## Drosophila melanogaster MED20 Mediator of RNA polymerase II transcription subunit 20

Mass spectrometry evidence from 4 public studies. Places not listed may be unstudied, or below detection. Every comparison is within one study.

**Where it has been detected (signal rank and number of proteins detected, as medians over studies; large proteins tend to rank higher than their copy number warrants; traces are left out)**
S2R+ cells [#2600 of 4200 (1 study)]
prepupa [#4800 of 6900 (1 study)]

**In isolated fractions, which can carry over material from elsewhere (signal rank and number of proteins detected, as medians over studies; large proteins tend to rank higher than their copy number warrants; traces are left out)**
embryo, nuclear matrix [#280 of 1300 (1 study)]
embryo, nucleus [#700 of 3600 (1 study)]